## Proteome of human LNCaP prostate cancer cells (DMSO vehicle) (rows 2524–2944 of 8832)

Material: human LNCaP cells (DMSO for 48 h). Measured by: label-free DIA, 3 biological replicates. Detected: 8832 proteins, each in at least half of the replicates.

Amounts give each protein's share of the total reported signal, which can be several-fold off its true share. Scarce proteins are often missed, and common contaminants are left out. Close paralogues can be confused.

Chaperone Ric-8A (RIC8A): 67 ppm; NACHT, LRR and PYD domains-containing protein 2 (NLRP2): 67 ppm; Core histone macro-H2A.2 (MACROH2A2): 67 ppm; Nucleobindin-1 (NUCB1): 67 ppm; Ankyrin repeat domain-containing protein 17 (ANKRD17): 67 ppm; Opioid growth factor receptor (OGFR): 67 ppm; Drebrin (DBN1): 67 ppm; Ribonuclease H2 subunit C (RNASEH2C): 67 ppm; Dolichyl pyrophosphate Man9GlcNAc2 alpha-1,3-glucosyltransferase (ALG6): 67 ppm; Charged multivesicular body protein 3 (CHMP3): 67 ppm; Arginine-hydroxylase NDUFAF5, mitochondrial (NDUFAF5): 66 ppm; ERI1 exoribonuclease 3 (ERI3): 66 ppm; DnaJ homolog subfamily C member 3 (DNAJC3): 66 ppm; Phosphorylase b kinase gamma catalytic chain, liver/testis isoform (PHKG2): 66 ppm; Spindlin-1 (SPIN1): 66 ppm; Small ribosomal subunit protein uS14 (RPS29): 66 ppm; Inosine triphosphate pyrophosphatase (ITPA): 66 ppm; DDB1- and CUL4-associated factor 7 (DCAF7): 66 ppm; Dihydroorotate dehydrogenase (quinone), mitochondrial (DHODH): 66 ppm; TBC1 domain family member 10B (TBC1D10B): 66 ppm; Shootin-1 (SHTN1): 66 ppm; Signal-transducing adaptor protein 2 (STAP2): 66 ppm; DnaJ homolog subfamily B member 4 (DNAJB4): 66 ppm; V-type proton ATPase 116 kDa subunit a 2 (ATP6V0A2): 66 ppm; Testis-expressed protein 10 (TEX10): 66 ppm; DNA polymerase alpha catalytic subunit (POLA1): 66 ppm; Uncharacterized protein C11orf98 (C11orf98): 66 ppm; Rho guanine nucleotide exchange factor 16 (ARHGEF16): 66 ppm; Ras-related protein Rap-1b (RAP1B): 66 ppm.
Deoxyhypusine hydroxylase (DOHH): 66 ppm; Acid sphingomyelinase-like phosphodiesterase 3b (SMPDL3B): 66 ppm; Importin-8 (IPO8): 66 ppm; Dihydropteridine reductase (QDPR): 66 ppm; Putative E3 ubiquitin-protein ligase UBR7 (UBR7): 65 ppm; Arf-GAP with Rho-GAP domain, ANK repeat and PH domain-containing protein 1 (ARAP1): 65 ppm; Ubiquitin-like domain-containing CTD phosphatase 1 (UBLCP1): 65 ppm; Phosphatidylinositol transfer protein alpha isoform (PITPNA): 65 ppm; Protein VAC14 homolog (VAC14): 65 ppm; Plastin-1 (PLS1): 65 ppm; Protein LTV1 homolog (LTV1): 65 ppm; UV excision repair protein RAD23 homolog A (RAD23A): 65 ppm; Zinc finger CCHC domain-containing protein 8 (ZCCHC8): 65 ppm; Transcription elongation factor SPT6 (SUPT6H): 65 ppm; STE20-like serine/threonine-protein kinase (SLK): 65 ppm; Protein canopy homolog 3 (CNPY3): 65 ppm; SR-related and CTD-associated factor 8 (SCAF8): 65 ppm; Probable ATP-dependent RNA helicase DDX59 (DDX59): 65 ppm; Centrosomal protein of 97 kDa (CEP97): 65 ppm; Coactosin-like protein (COTL1): 65 ppm; Transcription factor p65 (RELA): 65 ppm; Armadillo repeat-containing protein 1 (ARMC1): 65 ppm; MAP kinase-activated protein kinase 2 (MAPKAPK2): 65 ppm; Surfeit locus protein 2 (SURF2): 65 ppm; Transmembrane protein 87A (TMEM87A): 65 ppm; Kinesin-like protein KIF1A (KIF1A): 65 ppm; Frataxin, mitochondrial (FXN): 65 ppm; E3 ubiquitin-protein ligase RNF14 (RNF14): 65 ppm; Phosphatidylinositol 4-kinase alpha (PI4KA): 65 ppm.
Palmitoyltransferase ZDHHC21 (ZDHHC21): 64 ppm; Caspase-6 (CASP6): 64 ppm; Calcineurin B homologous protein 1 (CHP1): 64 ppm; Palladin (PALLD): 64 ppm; Vacuolar protein sorting-associated protein 53 homolog (VPS53): 64 ppm; Dihydropyrimidinase-related protein 2 (DPYSL2): 64 ppm; Transcriptional coactivator YAP1 (YAP1): 64 ppm; CUB domain-containing protein 1 (CDCP1): 64 ppm; Glycogen [starch] synthase, muscle (GYS1): 64 ppm; Inositol 1,4,5-trisphosphate-gated calcium channel ITPR3 (ITPR3): 64 ppm; Polypeptide N-acetylgalactosaminyltransferase 3 (GALNT3): 64 ppm; Dual E2 ubiquitin-conjugating enzyme/E3 ubiquitin-protein ligase BIRC6 (BIRC6): 64 ppm; Protein FRG1 (FRG1): 64 ppm; Kinetochore protein Spc25 (SPC25): 64 ppm; Nuclear receptor-binding protein (NRBP1): 64 ppm; Atypical kinase COQ8B, mitochondrial (COQ8B): 64 ppm; Probable ribosome biogenesis protein RLP24 (RSL24D1): 64 ppm; Receptor expression-enhancing protein 5 (REEP5): 64 ppm; Chromodomain-helicase-DNA-binding protein 1-like (CHD1L): 64 ppm; Isobutyryl-CoA dehydrogenase, mitochondrial (ACAD8): 63 ppm; Plasma membrane calcium-transporting ATPase 4 (ATP2B4): 63 ppm; Bromodomain-containing protein 1 (BRD1): 63 ppm; Heterogeneous nuclear ribonucleoprotein L-like (HNRNPLL): 63 ppm; Steroid hormone receptor ERR1 (ESRRA): 63 ppm; EPM2A-interacting protein 1 (EPM2AIP1): 63 ppm; Allograft inflammatory factor 1-like (AIF1L): 63 ppm; Intraflagellar transport protein 25 homolog (IFT25): 63 ppm; Carnitine O-acetyltransferase (CRAT): 63 ppm; Small ribosomal subunit protein mS31 (MRPS31): 63 ppm.
DnaJ homolog subfamily B member 11 (DNAJB11): 63 ppm; Protein phosphatase 1 regulatory subunit 12A (PPP1R12A): 63 ppm; Serine/threonine-protein kinase A-Raf (ARAF): 63 ppm; Transmembrane emp24 domain-containing protein 5 (TMED5): 63 ppm; Astrocytic phosphoprotein PEA-15 (PEA15): 63 ppm; Galactosylgalactosylxylosylprotein 3-beta-glucuronosyltransferase 3 (B3GAT3): 63 ppm; Regulation of nuclear pre-mRNA domain-containing protein 2 (RPRD2): 63 ppm; Protein-tyrosine kinase 2-beta (PTK2B): 63 ppm; General transcription and DNA repair factor IIH helicase/translocase subunit XPB (ERCC3): 63 ppm; Prenylcysteine oxidase 1-like (PCYOX1L): 63 ppm; Guanine nucleotide-binding protein-like 3-like protein (GNL3L): 63 ppm; Ribonuclease P protein subunit p30 (RPP30): 63 ppm; Atlastin-2 (ATL2): 63 ppm; CCR4-NOT transcription complex subunit 10 (CNOT10): 63 ppm; DNA polymerase alpha subunit B (POLA2): 63 ppm; Golgin subfamily A member 3 (GOLGA3): 63 ppm; Tetraspanin-13 (TSPAN13): 63 ppm; Mitochondrial genome maintenance exonuclease 1 (MGME1): 63 ppm; Ubiquitin carboxyl-terminal hydrolase 28 (USP28): 63 ppm; Rho GTPase-activating protein 17 (ARHGAP17): 63 ppm; Calumenin (CALU): 63 ppm; E3 ubiquitin-protein ligase RNF213 (RNF213): 63 ppm; CMP-N-acetylneuraminate-beta-galactosamide-alpha-2,3-sialyltransferase 1 (ST3GAL1): 62 ppm; SUMO-activating enzyme subunit 1 (SAE1): 62 ppm; 5-cytosine rRNA methyltransferase NSUN4 (NSUN4): 62 ppm; Actin-related protein 2/3 complex subunit 1B (ARPC1B): 62 ppm; [Pyruvate dehydrogenase (acetyl-transferring)] kinase isozyme 3, mitochondrial (PDK3): 62 ppm; Midasin (MDN1): 62 ppm; Glia maturation factor beta (GMFB): 62 ppm.
Dystroglycan 1 (DAG1): 62 ppm; Unconventional myosin-Id (MYO1D): 62 ppm; 3'-5' exoribonuclease 1 (ERI1): 62 ppm; Kynurenine/alpha-aminoadipate aminotransferase, mitochondrial (AADAT): 62 ppm; Mitogen-activated protein kinase 14 (MAPK14): 62 ppm; Ubiquitin-related modifier 1 (URM1): 62 ppm; [Pyruvate dehydrogenase [acetyl-transferring]]-phosphatase 1, mitochondrial (PDP1): 62 ppm; rRNA methyltransferase 3, mitochondrial (MRM3): 62 ppm; Leucine carboxyl methyltransferase 1 (LCMT1): 62 ppm; F-box only protein 2 (FBXO2): 62 ppm; Chromosome transmission fidelity protein 18 homolog (CHTF18): 62 ppm; Transmembrane protein 161A (TMEM161A): 62 ppm; SAFB-like transcription modulator (SLTM): 62 ppm; F-box only protein 22 (FBXO22): 62 ppm; Ribosomal oxygenase 2 (RIOX2): 62 ppm; RNA-binding protein 10 (RBM10): 62 ppm; Protein farnesyltransferase/geranylgeranyltransferase type-1 subunit alpha (FNTA): 62 ppm; CCR4-NOT transcription complex subunit 9 (CNOT9): 62 ppm; Leucine zipper transcription factor-like protein 1 (LZTFL1): 62 ppm; WASH complex subunit 4 (WASHC4): 62 ppm; Protein LSM12 (LSM12): 62 ppm; TP53-binding protein 1 (TP53BP1): 62 ppm; Protein SAAL1 (SAAL1): 62 ppm; Ral GTPase-activating protein subunit alpha-1 (RALGAPA1): 62 ppm; RNA polymerase-associated protein LEO1 (LEO1): 62 ppm; Phosphatidylinositol 4-kinase type 2-alpha (PI4K2A): 62 ppm; Migration and invasion enhancer 1 (MIEN1): 61 ppm; Ubiquitin carboxyl-terminal hydrolase 15 (USP15): 61 ppm; DENN domain-containing protein 4C (DENND4C): 61 ppm.
Exosome complex component MTR3 (EXOSC6): 61 ppm; Conserved oligomeric Golgi complex subunit 4 (COG4): 61 ppm; Patatin-like phospholipase domain-containing protein 4 (PNPLA4): 61 ppm; 5'-3' exoribonuclease 1 (XRN1): 61 ppm; Oxysterol-binding protein-related protein 8 (OSBPL8): 61 ppm; Small ribosomal subunit protein mS33 (MRPS33): 61 ppm; Myosin-14 (MYH14): 61 ppm; Electron transfer flavoprotein-ubiquinone oxidoreductase, mitochondrial (ETFDH): 61 ppm; Cleavage stimulation factor subunit 1 (CSTF1): 61 ppm; Lambda-crystallin homolog (CRYL1): 61 ppm; Coiled-coil domain-containing protein 6 (CCDC6): 61 ppm; 5'-nucleotidase domain-containing protein 3 (NT5DC3): 61 ppm; Golgi to ER traffic protein 4 homolog (GET4): 61 ppm; Ufm1-specific protease 2 (UFSP2): 61 ppm; eIF5-mimic protein 1 (BZW2): 61 ppm; Androgen receptor (AR): 61 ppm; Endonuclease III-like protein 1 (NTHL1): 61 ppm; Malonyl-CoA-acyl carrier protein transacylase, mitochondrial (MCAT): 61 ppm; Protein PRRC2B (PRRC2B): 61 ppm; Coiled-coil-helix-coiled-coil-helix domain-containing protein 5 (CHCHD5): 60 ppm; Cleavage and polyadenylation specificity factor subunit 4 (CPSF4): 60 ppm; Integrator complex subunit 4 (INTS4): 60 ppm; CD276 antigen (CD276): 60 ppm; Protein SCO2 homolog, mitochondrial (SCO2): 60 ppm; Cysteine desulfurase (NFS1): 60 ppm; Ubiquitin-associated protein 1 (UBAP1): 60 ppm; Striatin-interacting protein 1 (STRIP1): 60 ppm; Polycomb protein EED (EED): 60 ppm; Dolichyl-phosphate beta-glucosyltransferase (ALG5): 60 ppm.
E3 ubiquitin-protein ligase HECTD1 (HECTD1): 60 ppm; COMM domain-containing protein 4 (COMMD4): 60 ppm; Iron-responsive element-binding protein 2 (IREB2): 60 ppm; Vacuolar protein-sorting-associated protein 25 (VPS25): 60 ppm; Multifunctional procollagen lysine hydroxylase and glycosyltransferase LH3 (PLOD3): 60 ppm; Phosphatidylglycerophosphatase and protein-tyrosine phosphatase 1 (PTPMT1): 60 ppm; Protein ELYS (AHCTF1): 60 ppm; U3 small nucleolar RNA-associated protein 6 homolog (UTP6): 60 ppm; Translation initiation factor eIF2B subunit alpha (EIF2B1): 60 ppm; Huntingtin-interacting protein 1-related protein (HIP1R): 60 ppm; Ribonuclease H2 subunit A (RNASEH2A): 60 ppm; SWI/SNF-related matrix-associated actin-dependent regulator of chromatin subfamily D member 2 (SMARCD2): 60 ppm; Serine/threonine-protein phosphatase 2A 56 kDa regulatory subunit epsilon isoform (PPP2R5E): 60 ppm; WD repeat-containing protein 18 (WDR18): 60 ppm; Microtubule-actin cross-linking factor 1, isoforms 1/2/3/4/5 (MACF1): 60 ppm; Kinesin light chain 2 (KLC2): 60 ppm; Zinc finger CCCH domain-containing protein 11A (ZC3H11A): 60 ppm; Mismatch repair endonuclease PMS2 (PMS2): 59 ppm; Ornithine aminotransferase, mitochondrial (OAT): 59 ppm; tRNA 2'-phosphotransferase 1 (TRPT1): 59 ppm; Casein kinase I isoform delta (CSNK1D): 59 ppm; Delta-aminolevulinic acid dehydratase (ALAD): 59 ppm; Serine/threonine-protein kinase Chk2 (CHEK2): 59 ppm; tRNA-dihydrouridine(47) synthase [NAD(P)(+)]-like (DUS3L): 59 ppm; RNA-binding protein NOB1 (NOB1): 59 ppm; Nucleolar protein 16 (NOP16): 59 ppm; RNA-binding protein PNO1 (PNO1): 59 ppm; Cytochrome c oxidase subunit 6C (COX6C): 59 ppm; Ceramide transfer protein (CERT1): 59 ppm.
Nucleoporin Nup37 (NUP37): 59 ppm; Large ribosomal subunit protein uL10m (MRPL10): 59 ppm; Distal membrane-arm assembly complex protein 1 (DMAC1): 59 ppm; Nucleoredoxin (NXN): 59 ppm; Alpha-1,3/1,6-mannosyltransferase ALG2 (ALG2): 59 ppm; STEAP1 protein (STEAP1): 59 ppm; Exosome complex component RRP41 (EXOSC4): 59 ppm; Kinesin-like protein KIF2A (KIF2A): 59 ppm; Polyisoprenoid diphosphate/phosphate phosphohydrolase PLPP6 (PLPP6): 59 ppm; Dimethyladenosine transferase 1, mitochondrial (TFB1M): 59 ppm; Deoxyhypusine synthase (DHPS): 59 ppm; TOM1-like protein 2 (TOM1L2): 59 ppm; Mth938 domain-containing protein (AAMDC): 59 ppm; cAMP-dependent protein kinase type II-beta regulatory subunit (PRKAR2B): 59 ppm; Peptidyl-prolyl cis-trans isomerase-like 4 (PPIL4): 59 ppm; Cytosolic Fe-S cluster assembly factor NUBP2 (NUBP2): 59 ppm; RUS family member 1 (RUSF1): 59 ppm; Paired amphipathic helix protein Sin3a (SIN3A): 59 ppm; Actin-related protein 10 (ACTR10): 59 ppm; Kinetochore protein NDC80 homolog (NDC80): 59 ppm; Pre-mRNA-splicing regulator WTAP (WTAP): 59 ppm; Cullin-5 (CUL5): 58 ppm; GPI-anchor transamidase component PIGT (PIGT): 58 ppm; PRKCA-binding protein (PICK1): 58 ppm; Propionyl-CoA carboxylase beta chain, mitochondrial (PCCB): 58 ppm; Delta(14)-sterol reductase LBR (LBR): 58 ppm; Tyrosyl-DNA phosphodiesterase 1 (TDP1): 58 ppm; Golgi-specific brefeldin A-resistance guanine nucleotide exchange factor 1 (GBF1): 58 ppm; Constitutive coactivator of peroxisome proliferator-activated receptor gamma (FAM120B): 58 ppm.
NADH-ubiquinone oxidoreductase chain 1 (MT-ND1): 58 ppm; DNA polymerase delta subunit 2 (POLD2): 58 ppm; Molybdopterin synthase catalytic subunit (MOCS2): 58 ppm; ATP-dependent RNA helicase DDX24 (DDX24): 58 ppm; Integrator complex subunit 2 (INTS2): 58 ppm; Copper chaperone for superoxide dismutase (CCS): 58 ppm; Hepatocyte growth factor-regulated tyrosine kinase substrate (HGS): 58 ppm; Small ribosomal subunit protein uS11m (MRPS11): 58 ppm; CAAX prenyl protease 1 homolog (ZMPSTE24): 58 ppm; Large ribosomal subunit protein uL2m (MRPL2): 58 ppm; c-Myc-binding protein (MYCBP): 58 ppm; Ribosomal RNA-processing protein 7 homolog A (RRP7A): 58 ppm; Protein farnesyltransferase subunit beta (FNTB): 58 ppm; 5-formyltetrahydrofolate cyclo-ligase (MTHFS): 58 ppm; DNA-directed RNA polymerase II subunit RPB7 (POLR2G): 58 ppm; Dephospho-CoA kinase domain-containing protein (DCAKD): 58 ppm; ATP-binding cassette sub-family D member 1 (ABCD1): 58 ppm; DNA primase small subunit (PRIM1): 58 ppm; Protein CDV3 homolog (CDV3): 58 ppm; Alanine aminotransferase 2 (GPT2): 58 ppm; Glutamine amidotransferase-like class 1 domain-containing protein 1 (GATD1): 58 ppm; H/ACA ribonucleoprotein complex subunit 3 (NOP10): 58 ppm; Retinol dehydrogenase 14 (RDH14): 58 ppm; Coronin-7 (CORO7): 58 ppm; mRNA export factor RAE1 (RAE1): 58 ppm; DNA-directed RNA polymerase I subunit RPA2 (POLR1B): 57 ppm; DnaJ homolog subfamily C member 2 (DNAJC2): 57 ppm; Phosphatidate cytidylyltransferase, mitochondrial (TAMM41): 57 ppm; DNA excision repair protein ERCC-6-like (ERCC6L): 57 ppm.
Mitotic spindle assembly checkpoint protein MAD2A (MAD2L1): 57 ppm; CCR4-NOT transcription complex subunit 3 (CNOT3): 57 ppm; Guanine nucleotide-binding protein G(s) subunit alpha isoforms short (GNAS): 57 ppm; Zyxin (ZYX): 57 ppm; Signal transducer and activator of transcription 2 (STAT2): 57 ppm; Acetyl-coenzyme A synthetase, cytoplasmic (ACSS2): 57 ppm; Membrane-bound glycerophospholipid O-acyltransferase 2 (MBOAT2): 57 ppm; Ceramide synthase 2 (CERS2): 57 ppm; Mitogen-activated protein kinase 9 (MAPK9): 57 ppm; Eukaryotic translation initiation factor 4E type 2 (EIF4E2): 57 ppm; Small integral membrane protein 20 (SMIM20): 57 ppm; Branched-chain alpha-ketoacid dehydrogenase kinase (BCKDK): 57 ppm; Phosphatidylinositol 4-phosphate 5-kinase type-1 alpha (PIP5K1A): 57 ppm; Focal adhesion kinase 1 (PTK2): 57 ppm; Protein TANC1 (TANC1): 57 ppm; Vacuolar ATPase assembly integral membrane protein VMA21 (VMA21): 57 ppm; Coronin-1C (CORO1C): 57 ppm; Ubiquitin carboxyl-terminal hydrolase 24 (USP24): 57 ppm; Serine/threonine-protein kinase mTOR (MTOR): 57 ppm; Cap-specific mRNA (nucleoside-2'-O-)-methyltransferase 1 (CMTR1): 57 ppm; Poly(rC)-binding protein 3 (PCBP3): 57 ppm; Ribose-5-phosphate isomerase (RPIA): 56 ppm; Melanophilin (MLPH): 56 ppm; 1-acylglycerol-3-phosphate O-acyltransferase ABHD5 (ABHD5): 56 ppm; Diphthine methyl ester synthase (DPH5): 56 ppm; Translation initiation factor eIF2B subunit delta (EIF2B4): 56 ppm; Coiled-coil and C2 domain-containing protein 1A (CC2D1A): 56 ppm; NADH dehydrogenase [ubiquinone] flavoprotein 3, mitochondrial (NDUFV3): 56 ppm; NudC domain-containing protein 1 (NUDCD1): 56 ppm.
Ataxin-2-like protein (ATXN2L): 56 ppm; mRNA export factor GLE1 (GLE1): 56 ppm; Protein jagunal homolog 1 (JAGN1): 56 ppm; Tropomyosin alpha-4 chain (TPM4): 56 ppm; Anaphase-promoting complex subunit 4 (ANAPC4): 56 ppm; Glutathione S-transferase theta-2 (GSTT2/GSTT2B): 56 ppm; RAB11-binding protein RELCH (RELCH): 56 ppm; Protein FAM114A2 (FAM114A2): 56 ppm; Dual specificity mitogen-activated protein kinase kinase 3 (MAP2K3): 56 ppm; REST corepressor 1 (RCOR1): 56 ppm; N-alpha-acetyltransferase 10 (NAA10): 56 ppm; FAD synthase (FLAD1): 56 ppm; Protein OS-9 (OS9): 56 ppm; Phosphatidylinositol 4,5-bisphosphate 3-kinase catalytic subunit delta isoform (PIK3CD): 56 ppm; Prostaglandin F2 receptor negative regulator (PTGFRN): 56 ppm; SURP and G-patch domain-containing protein 2 (SUGP2): 56 ppm; Myotrophin (MTPN): 56 ppm; Protein KRI1 homolog (KRI1): 56 ppm; Pre-mRNA-processing factor 17 (CDC40): 56 ppm; D-aminoacyl-tRNA deacylase 1 (DTD1): 56 ppm; Ras-related protein Rab-5A (RAB5A): 56 ppm; Zinc finger RNA-binding protein (ZFR): 56 ppm; Tudor-interacting repair regulator protein (NUDT16L1): 56 ppm; GRIP and coiled-coil domain-containing protein 1 (GCC1): 56 ppm; Liprin-alpha-2 (PPFIA2): 56 ppm; Nck-associated protein 1 (NCKAP1): 56 ppm; Natural resistance-associated macrophage protein 2 (SLC11A2): 55 ppm; Serine/threonine-protein kinase Nek9 (NEK9): 55 ppm; Pre-mRNA-splicing factor 38B (PRPF38B): 55 ppm.
Moesin (MSN): 55 ppm; Sperm-associated antigen 5 (SPAG5): 55 ppm; Tumor protein D53 (TPD52L1): 55 ppm; All trans-polyprenyl-diphosphate synthase PDSS2 (PDSS2): 55 ppm; SH2 domain-containing protein 4A (SH2D4A): 55 ppm; 3-beta-hydroxysteroid-Delta(8),Delta(7)-isomerase (EBP): 55 ppm; RUN domain-containing protein 1 (RUNDC1): 55 ppm; Ribosomal protein S6 kinase alpha-3 (RPS6KA3): 55 ppm; Mitochondrial adenyl nucleotide antiporter SLC25A24 (SLC25A24): 55 ppm; Ubiquitin-associated protein 2 (UBAP2): 55 ppm; Pyruvate dehydrogenase phosphatase regulatory subunit, mitochondrial (PDPR): 55 ppm; E3 ubiquitin-protein ligase RNF113A (RNF113A): 55 ppm; Protein scribble homolog (SCRIB): 55 ppm; RWD domain-containing protein 4 (RWDD4): 55 ppm; Tapasin (TAPBP): 55 ppm; Protein IMPACT (IMPACT): 55 ppm; Ubiquilin-4 (UBQLN4): 55 ppm; Mothers against decapentaplegic homolog 4 (SMAD4): 55 ppm; Glycerol kinase (GK): 55 ppm; ESF1 homolog (ESF1): 55 ppm; Adenylyl cyclase-associated protein 2 (CAP2): 55 ppm; Protein LRATD2 (LRATD2): 55 ppm; Cyclin-G-associated kinase (GAK): 55 ppm; T-box transcription factor TBX3 (TBX3): 55 ppm; ATP synthase mitochondrial F1 complex assembly factor 2 (ATPAF2): 55 ppm; Transmembrane protein 177 (TMEM177): 55 ppm; Chromatin target of PRMT1 protein (CHTOP): 54 ppm; Sorting nexin-27 (SNX27): 54 ppm; Ribonuclease H2 subunit B (RNASEH2B): 54 ppm.
NHS-like protein 3 (NHSL3): 54 ppm; Nucleoplasmin-3 (NPM3): 54 ppm; TATA box-binding protein-like 1 (TBPL1): 54 ppm; AP-2 complex subunit sigma (AP2S1): 54 ppm; ADP-ribose pyrophosphatase, mitochondrial (NUDT9): 54 ppm; Nuclear receptor coactivator 5 (NCOA5): 54 ppm; m7GpppX diphosphatase (DCPS): 54 ppm; Cytochrome P450 20A1 (CYP20A1): 54 ppm; NADH dehydrogenase [ubiquinone] 1 alpha subcomplex subunit 6 (NDUFA6): 54 ppm; Protein Hikeshi (HIKESHI): 54 ppm; Cytoplasmic 60S subunit biogenesis factor ZNF622 (ZNF622): 54 ppm; Volume-regulated anion channel subunit LRRC8E (LRRC8E): 54 ppm; NAD-dependent protein deacetylase sirtuin-3, mitochondrial (SIRT3): 54 ppm; Glutamate-rich WD repeat-containing protein 1 (GRWD1): 54 ppm; Probable phospholipid-transporting ATPase IIA (ATP9A): 54 ppm; Stromal membrane-associated protein 2 (SMAP2): 54 ppm; Phosphorylase b kinase regulatory subunit beta (PHKB): 54 ppm; Golgi-resident adenosine 3',5'-bisphosphate 3'-phosphatase (BPNT2): 54 ppm; WASH complex subunit 3 (WASHC3): 54 ppm; Ras-related protein Rab-33B (RAB33B): 54 ppm; NAD-dependent protein deacylase sirtuin-5, mitochondrial (SIRT5): 54 ppm; 1-phosphatidylinositol 4,5-bisphosphate phosphodiesterase eta-1 (PLCH1): 54 ppm; 60S ribosomal export protein NMD3 (NMD3): 54 ppm; Fucose-1-phosphate guanylyltransferase (FPGT): 54 ppm; Galectin-related protein (LGALSL): 54 ppm; ATP-dependent DNA helicase DDX31 (DDX31): 54 ppm; DNA damage-binding protein 2 (DDB2): 54 ppm; Beta-mannosidase (MANBA): 54 ppm; EARP and GARP complex-interacting protein 1 (EIPR1): 54 ppm.
Small ribosomal subunit protein mS26 (MRPS26): 53 ppm; O-phosphoseryl-tRNA(Sec) selenium transferase (SEPSECS): 53 ppm; Microtubule-associated protein tau (MAPT): 53 ppm; Ataxin-2 (ATXN2): 53 ppm; Eukaryotic translation initiation factor 2D (EIF2D): 53 ppm; PRA1 family protein 2 (PRAF2): 53 ppm; Ubiquitin-like modifier-activating enzyme 5 (UBA5): 53 ppm; Ribosome quality control complex subunit NEMF (NEMF): 53 ppm; Ras-related protein Rab-24 (RAB24): 53 ppm; Iron-sulfur cluster assembly factor IBA57, mitochondrial (IBA57): 53 ppm; Unconventional myosin-Ib (MYO1B): 53 ppm; Sulfhydryl oxidase 2 (QSOX2): 53 ppm; Arf-GAP domain and FG repeat-containing protein 1 (AGFG1): 53 ppm; Tight junction protein 2 (TJP2): 53 ppm; EKC/KEOPS complex subunit TPRKB (TPRKB): 53 ppm; Transmembrane 9 superfamily member 4 (TM9SF4): 53 ppm; Serine protease HTRA2, mitochondrial (HTRA2): 53 ppm; Microfibril-associated glycoprotein 3 (MFAP3): 53 ppm; CDKN2A-interacting protein (CDKN2AIP): 53 ppm; Epsin-2 (EPN2): 53 ppm; Set1/Ash2 histone methyltransferase complex subunit ASH2 (ASH2L): 53 ppm; Bromodomain-containing protein 8 (BRD8): 53 ppm; Kinesin-like protein KIF11 (KIF11): 53 ppm; Immunity-related GTPase family Q protein (IRGQ): 53 ppm; General transcription factor 3C polypeptide 1 (GTF3C1): 53 ppm; Far upstream element-binding protein 3 (FUBP3): 53 ppm; Interferon regulatory factor 3 (IRF3): 53 ppm; SLC35A4 upstream open reading frame protein (SLC35A4): 52 ppm; Tetratricopeptide repeat protein 38 (TTC38): 52 ppm.
Exocyst complex component 4 (EXOC4): 52 ppm; Small ribosomal subunit protein eS4, Y isoform 1 (RPS4Y1): 52 ppm; NADH-ubiquinone oxidoreductase chain 4 (MT-ND4): 52 ppm; Glutathione S-transferase A1 (GSTA1/GSTA2): 52 ppm; Actin-binding protein WASF2 (WASF2): 52 ppm; Sedoheptulokinase (SHPK): 52 ppm; 5'-AMP-activated protein kinase catalytic subunit alpha-1 (PRKAA1): 52 ppm; Hepatocyte nuclear factor 3-alpha (FOXA1): 52 ppm; Methylated-DNA--protein-cysteine methyltransferase (MGMT): 52 ppm; U6 snRNA-associated Sm-like protein LSm1 (LSM1): 52 ppm; Protein BRICK1 (BRK1): 52 ppm; TBC1 domain family member 17 (TBC1D17): 52 ppm; WD repeat-containing protein 91 (WDR91): 52 ppm; Coronin-2A (CORO2A): 52 ppm; Phosphatidylinositol 4-phosphate 3-kinase C2 domain-containing subunit alpha (PIK3C2A): 52 ppm.